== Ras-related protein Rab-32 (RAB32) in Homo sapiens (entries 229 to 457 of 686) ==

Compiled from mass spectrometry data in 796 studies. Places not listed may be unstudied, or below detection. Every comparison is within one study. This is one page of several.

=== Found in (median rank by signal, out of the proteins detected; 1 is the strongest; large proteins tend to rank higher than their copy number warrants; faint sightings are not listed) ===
mature monocyte-derived dendritic cells (Homo sapiens with human herpesvirus 1)  no. 1700 of 3800 (1 study)
myoblasts  no. 1600 of 3400 (1 study)
granulosa cells  no. 2000 of 5200 (2 studies, 1800 to 2200)
carotid atherosclerotic plaque  no. 1800 of 4400 (1 study)
pericytes (Homo sapiens with Severe acute respiratory syndrome coronavirus 2)  no. 2200 of 6500 (1 study)
glioblastoma stem cells  no. 1500 of 2900 (2 studies, 1100 to 1900)
HepAD38 cells  no. 1800 of 4400 (1 study)
intracellular in epithelial cells (Pseudomonas aeruginosa with Homo sapiens)  no. 1800 of 4200 (1 study)
hepatocyte-like cells  no. 1600 of 3300 (1 study)
aortic valve  no. 1700 of 3800 (1 study)
circulating osteoprogenitor cells  no. 1500 of 2900 (1 study)
hepatocytes  no. 1800 of 4300 (6 studies, 1300 to 2400)
SNU-423 cells  no. 2300 of 6600 (1 study)
bronchoalveolar lavage fluid  no. 1900 of 4600 (1 study)
UPMM2 cells  no. 1500 of 3000 (1 study)
HGEK-16 gingival keratinocytes (Homo sapiens with Aggregatibacter aphrophilus with Aggregatibacter actinomycetemcomitans)  no. 1600 of 3300 (1 study)
teratoma  no. 1700 of 3400 (1 study)
ML-2 cells  no. 2200 of 5800 (1 study)
cytotrophoblast progenitor cells  no. 1500 of 2900 (1 study)
glioblastoma cells  no. 2400 of 6800 (4 studies, 1400 to 3700)
HGEK-16 gingival keratinocytes  no. 1600 of 3100 (1 study)
NUGC-4 cells  no. 1400 of 2300 (1 study)
iPSC-derived astrocytes  no. 2400 of 6800 (4 studies, 2000 to 3200)
HFF cells infected with parasites (Toxoplasma gondii with Homo sapiens)  no. 1800 of 4000 (1 study)
TIG-3 cells  no. 2400 of 6700 (1 study)
T24 cells  no. 2500 of 7700 (2 studies, 1900 to 3200)
myotubes  no. 1800 of 3700 (2 studies, 1600 to 1900)
iPSC-derived midbrain dopaminergic neurons  no. 2400 of 6800 (2 studies, 710 to 4100)
THP-1 cells  no. 2100 of 5100 (15 studies, middle half 1400 to 2400)
sperm  no. 2400 of 6800 (2 studies, 2000 to 2800)
CaOV3 cells  no. 2100 of 5000 (1 study)
MV4-11 cells  no. 2300 of 6300 (6 studies, 930 to 2500)
ES-2 cells  no. 2000 of 4800 (1 study)
OCI-AML2 cells  no. 1900 of 4400 (2 studies, 1800 to 2100)
mammary epithelial and breast cancer cell lines  no. 1900 of 4300 (1 study)
tumor-associated macrophages  no. 2000 of 4700 (2 studies, 840 to 3200)
mesangial cells  no. 2400 of 6800 (1 study)
N/TERT keratinocytes  no. 2000 of 4700 (1 study)
Huh7 cells (Homo sapiens with MERS coronavirus)  no. 2400 of 6900 (1 study)
OCI-AML3 cells  no. 1900 of 4300 (3 studies, 1800 to 2200)
HFFF-TERT fibroblasts (Homo sapiens with Vaccinia virus)  no. 2500 of 6900 (2 studies, 2200 to 2800)
CD34+ hematopoietic stem/progenitor cells  no. 2500 of 7000 (1 study)
HFFF-TERT fibroblasts  no. 2500 of 6900 (2 studies, 2100 to 2800)
OV81.2 cells  no. 2500 of 7200 (1 study)
C-28/I2 cells  no. 1800 of 3800 (1 study)
MDA-MB-231 cells  no. 2100 of 4900 (26 studies, middle half 1700 to 2300)
PC-3 cells  no. 2400 of 6400 (9 studies, middle half 2300 to 2500)
22Rv1 cells  no. 2300 of 6000 (3 studies, 2200 to 3600)
MKN cells  no. 1400 of 2200 (1 study)
GP2d cells  no. 2400 of 6200 (1 study)
A431 cells  no. 2700 of 8000 (2 studies, 1900 to 3500)
KG-1 cells  no. 2400 of 6000 (1 study)
UPMM3 cells  no. 1700 of 3200 (1 study)
HPDE cells  no. 1500 of 2500 (1 study)
VM-Cub-1 cells  no. 1500 of 2400 (1 study)
GSC456 glioblastoma stem cells  no. 2600 of 7000 (1 study)
A1847 cells  no. 2000 of 4400 (1 study)
HFFF-TERT fibroblasts (Homo sapiens with Human betaherpesvirus 5)  no. 2600 of 7000 (2 studies, 2400 to 2800)
KG-1a cells  no. 2400 of 6000 (1 study)
C3A cells  no. 1800 of 3400 (1 study)
cultured adipocytes  no. 2400 of 6000 (1 study)
pancreatic cancer cells  no. 2500 of 6300 (3 studies, 1900 to 2500)
LS180 cells  no. 3200 of 11000 (1 study)
OKF6/TERT1 cells  no. 2000 of 4100 (1 study)
adipose-derived stem cells  no. 1700 of 3100 (1 study)
A549 cells (Homo sapiens with Influenza A virus)  no. 2600 of 7100 (4 studies, 1700 to 4100)
U937 cells  no. 2300 of 5400 (6 studies, 1500 to 3700)
PLB-985 cells  no. 2400 of 5900 (1 study)
HMC3 cells  no. 2800 of 8100 (2 studies, 2000 to 3700)
NIH:OVCAR-3 cells  no. 2200 of 4900 (1 study)
liver  no. 2200 of 4800 (16 studies, middle half 1700 to 2500)
1BR3-hTERT cells  no. 2700 of 7400 (1 study)
SCC13 cells  no. 2100 of 4400 (1 study)
bone marrow mesenchymal progenitor cells  no. 1900 of 3500 (1 study)
LM3 cells  no. 2300 of 5300 (1 study)
blood  no. 1900 of 3400 (1 study)
synovial membrane  no. 2700 of 7000 (1 study)
primary hepatocytes  no. 2400 of 5400 (2 studies, 2200 to 2500)
colorectal tumor  no. 2500 of 6100 (3 studies, 1700 to 2700)
A549 cells  no. 2600 of 6500 (24 studies, middle half 2000 to 3100)
HL-60 cells  no. 2400 of 5500 (4 studies, 1900 to 3000)
thoracic aorta  no. 2700 of 6800 (1 study)
ABC-1 cells  no. 1900 of 3300 (1 study)
fibroblastic foci  no. 1700 of 2700 (1 study)
BJ-5ta cells  no. 2600 of 6400 (1 study)
Huh-7 Lunet cells  no. 1700 of 2700 (1 study)
lung  no. 2400 of 5300 (6 studies, 1700 to 3500)
OVCAR-8 cells  no. 2600 of 6300 (2 studies, 2500 to 2700)
SET-2 cells  no. 2500 of 5900 (1 study)
foreskin fibroblasts  no. 2400 of 5100 (2 studies, 1600 to 3100)
HEK293T cells (Homo sapiens with Severe acute respiratory syndrome coronavirus 2)  no. 2400 of 5200 (1 study)
Caco-2 cells  no. 2700 of 6800 (3 studies, 280 to 3900)
Hep3B2.1-7 cells  no. 2700 of 6600 (1 study)
iPSC-derived cardioids  no. 2200 of 4600 (1 study)
LS174T cells  no. 2600 of 6000 (1 study)
subcutaneous adipose tissue  no. 2300 of 4800 (2 studies, 1800 to 2800)
HEL92.1.7 cells  no. 2500 of 5800 (1 study)
NUGC cells  no. 1600 of 2200 (1 study)
placenta barrier model  no. 2800 of 7000 (1 study)
Ewing sarcoma cells  no. 2800 of 7300 (1 study)
LM2 cells  no. 2900 of 7400 (1 study)
HFFF-TERT fibroblasts (Homo sapiens with human cytomegalovirus)  no. 2500 of 5800 (1 study)
1321N1 cells  no. 3500 of 11000 (1 study)
cultured breast cell line  no. 2800 of 6900 (1 study)
SH-SY5Y cells  no. 2900 of 7500 (11 studies, middle half 2200 to 3700)
H1975 cells  no. 1800 of 3000 (1 study)
RD cells  no. 3000 of 7700 (2 studies)
Calu-3 cells (Homo sapiens with Severe acute respiratory syndrome coronavirus 2)  no. 2900 of 7400 (4 studies, 2200 to 3300)
KYSE-270 cells  no. 3100 of 8300 (1 study)
SCaBER cells  no. 2500 of 5400 (1 study)
SKOV3-IP1 cells  no. 2700 of 6300 (1 study)
skull bone marrow  no. 2300 of 4300 (1 study)
thyroid gland  no. 2200 of 4100 (2 studies, 1800 to 2700)
SGBS preadipocytes  no. 1800 of 2600 (1 study)
SiHa cells (Homo sapiens with Human papillomavirus type 16)  no. 2200 of 3900 (1 study)
DLD-1 cells  no. 3300 of 9300 (2 studies, 1600 to 5100)
Caki-2 cells  no. 2000 of 3300 (1 study)
KURAMOCHI cells  no. 2500 of 5100 (1 study)
WPMY-1 cells  no. 1900 of 3100 (1 study)
BJ fibroblasts  no. 1700 of 2500 (1 study)
adipocytes  no. 2100 of 3700 (2 studies, 1500 to 2700)
SCC-25 cells  no. 2000 of 3300 (1 study)
Huh7 cells (Homo sapiens with SARS coronavirus)  no. 2800 of 6500 (1 study)
cancer cell lines  no. 2800 of 6600 (1 study)
colon mucosa  no. 2400 of 4600 (2 studies, 2000 to 2800)
MOLT-4 cells  no. 2800 of 6100 (1 study)
NB4 cells  no. 2500 of 4900 (2 studies, 2100 to 2900)
Calu-3 cells  no. 3100 of 7400 (2 studies, 2900 to 3300)
stratum corneum  no. 2100 of 3500 (1 study)
HFFF2 cells  no. 2900 of 6700 (1 study)
urothelial tumor cells  no. 2200 of 3700 (1 study)
pancreas  no. 2800 of 6200 (1 study)
BT40 cells  no. 2400 of 4600 (1 study)
aortic smooth muscle cells  no. 2600 of 5300 (1 study)
colon  no. 2400 of 4400 (5 studies, 720 to 3000)
HEK293 cells  no. 3000 of 7100 (24 studies, middle half 2300 to 3600)
U1 cells (Homo sapiens with Human immunodeficiency virus 1)  no. 2900 of 6400 (1 study)
Ishikawa cells  no. 2600 of 5400 (2 studies, 2000 to 3300)
THP-1 cells (Homo sapiens with Semliki Forest virus)  no. 2500 of 4900 (1 study)
fibroblasts (Homo sapiens with human cytomegalovirus)  no. 2900 of 6600 (1 study)
Hs 766T cells  no. 1900 of 2700 (1 study)
fibroblasts (Homo sapiens with Murine respirovirus)  no. 3100 of 7300 (1 study)
MDA-MB-231-LM2 cells  no. 2700 of 5600 (1 study)
OE33 cells  no. 2700 of 5500 (1 study)
HEK293T cells  no. 2800 of 5800 (15 studies, middle half 2200 to 3600)
ME-1 cells  no. 2800 of 5800 (1 study)
A-498 cells  no. 3200 of 7400 (1 study)
articular chondrocytes  no. 3100 of 7200 (1 study)
MOLM-13 cells  no. 2800 of 5800 (3 studies, 2200 to 3300)
metastatic pancreatic ductal adenocarcinoma tumor  no. 3100 of 7000 (1 study)
glioma stem cells  no. 3400 of 8500 (2 studies, 1600 to 5200)
NCI-H2030 cells  no. 2800 of 5600 (2 studies, 2600 to 3000)
luminal progenitor cells  no. 2800 of 5800 (1 study)
osteosarcoma cells  no. 3100 of 7100 (1 study)
A549-hACE2 cells  no. 3000 of 6700 (1 study)
THP-1 macrophages (Homo sapiens with Vaccinia virus)  no. 3200 of 7200 (1 study)
A549-hACE2 cells (Homo sapiens with Severe acute respiratory syndrome coronavirus 2)  no. 3100 of 6700 (1 study)
testis  no. 2800 of 5700 (1 study)
ovarian tumor  no. 3200 of 7300 (3 studies, 2900 to 3600)
pancreatic tumor epithelium  no. 2100 of 3200 (1 study)
midbrain organoids  no. 3000 of 6300 (1 study)
jejunal enteroids  no. 3100 of 6700 (1 study)
colorectal adenoma  no. 3000 of 6300 (2 studies, 2500 to 3500)
giant cell tumor of bone cells  no. 3200 of 7000 (1 study)
DU145 cells  no. 3000 of 6200 (2 studies, 2700 to 3300)
T47D cells  no. 2900 of 5900 (3 studies, 2400 to 3700)
nasal mucosa  no. 2400 of 4000 (1 study)
ovarian clear cell carcinoma cells  no. 3000 of 6100 (1 study)
pancreatic stroma  no. 2800 of 5300 (1 study)
UT-7 cells  no. 2900 of 5900 (1 study)
HEK293A cells  no. 2500 of 4400 (1 study)
Expi293F cells  no. 2200 of 3400 (1 study)
kidney tubules  no. 2700 of 5000 (1 study)
pancreatic duct-like organoids  no. 2500 of 4200 (1 study)
breast  no. 3200 of 6600 (2 studies, 2500 to 3800)
urinary bladder  no. 2600 of 4600 (1 study)
HMy2.C1R cells  no. 3400 of 7700 (1 study)
HFFF2 cells (Homo sapiens with Human betaherpesvirus 5)  no. 3200 of 6800 (1 study)
Caki-1 cells  no. 2300 of 3400 (1 study)
gastric cancer cell lines  no. 3400 of 7500 (1 study)
Kasumi-1 cells  no. 2800 of 5000 (2 studies, 2700 to 2900)
H460 cells  no. 3200 of 6500 (1 study)
synovial fibroblasts  no. 3100 of 6000 (1 study)
HUVEC-CS cells  no. 3100 of 5900 (1 study)
MCF7 cells  no. 3300 of 6900 (11 studies, middle half 2400 to 4200)
urothelial tumoroids  no. 2500 of 3800 (1 study)
renal proximal tubular epithelial cells (Homo sapiens with BK polyomavirus)  no. 3500 of 7500 (1 study)
renal proximal tubular epithelial cells  no. 3500 of 7500 (1 study)
SW620 cells  no. 3300 of 6800 (3 studies, 3200 to 3900)
cultured cancer cells  no. 3700 of 8300 (1 study)
HPAF-II cells  no. 2400 of 3400 (2 studies, 1300 to 3400)
right atrial appendage  no. 2600 of 3900 (1 study)
H441 cells  no. 3600 of 7700 (2 studies, 2500 to 4700)
enteroids  no. 3300 of 6300 (1 study)
kidney tubulointerstitium  no. 3400 of 6800 (1 study)
A549 cells (Homo sapiens with Human adenovirus C serotype 5)  no. 3100 of 5600 (1 study)
OVSAHO cells  no. 2900 of 5000 (1 study)
intestinal epithelial cell monolayers  no. 3100 of 5500 (1 study)
K562 cells  no. 3500 of 6900 (13 studies, middle half 2900 to 3900)
temporal artery  no. 2700 of 4200 (1 study)
AC16 cells (Homo sapiens with Severe acute respiratory syndrome coronavirus 2)  no. 2800 of 4400 (1 study)
A549 cells (Homo sapiens with Severe acute respiratory syndrome coronavirus 2)  no. 3100 of 5500 (2 studies, 2500 to 3800)
transplanted colon organoids  no. 2900 of 4700 (1 study)
Huh7 cells (Homo sapiens with Severe acute respiratory syndrome coronavirus 2)  no. 3800 of 7600 (1 study)
pancreatic islets  no. 3000 of 4700 (1 study)
induced neurons  no. 3500 of 6500 (2 studies, 790 to 6200)
LNCaP cells  no. 3500 of 6400 (4 studies, 1500 to 3900)
Caco-2 cells (Homo sapiens with Severe acute respiratory syndrome coronavirus 2)  no. 3200 of 5200 (3 studies, 1900 to 3900)
HEL cells  no. 3200 of 5500 (1 study)
myocardium  no. 3400 of 6000 (1 study)
embryoid bodies  no. 4200 of 9000 (1 study)
EBC-1 cells  no. 3700 of 7100 (1 study)
HK-2 cells (Homo sapiens with Severe acute respiratory syndrome coronavirus 2)  no. 2900 of 4300 (1 study)
HaCaT cells (Homo sapiens with Human alphaherpesvirus 1)  no. 3400 of 5800 (1 study)
293T cells  no. 3300 of 5400 (2 studies, 2200 to 4400)
NCI-H660 cells  no. 4400 of 9500 (1 study)
RH36 cells  no. 3000 of 4300 (1 study)
colorectal cancer organoids  no. 3600 of 6400 (1 study)
143B cells  no. 3100 of 4500 (1 study)
MCF7 and T47D cells  no. 3900 of 7400 (1 study)
low-grade serous ovarian carcinoma cell lines  no. 3400 of 5500 (1 study)
organotypic epidermis  no. 3800 of 6700 (1 study)
Capan-2 cells  no. 3200 of 4900 (1 study)
jejunal enterocytes  no. 3600 of 6200 (1 study)
urothelial cells  no. 4000 of 7500 (1 study)
HT-29 cells  no. 4500 of 9400 (2 studies, 4500 to 4600)
urothelial cells (Homo sapiens with BK polyomavirus)  no. 4100 of 7500 (1 study)
SW480 cells  no. 4200 of 7900 (5 studies, 3500 to 4500)
iPSC-derived midbrain progenitor cells  no. 3900 of 6700 (1 study)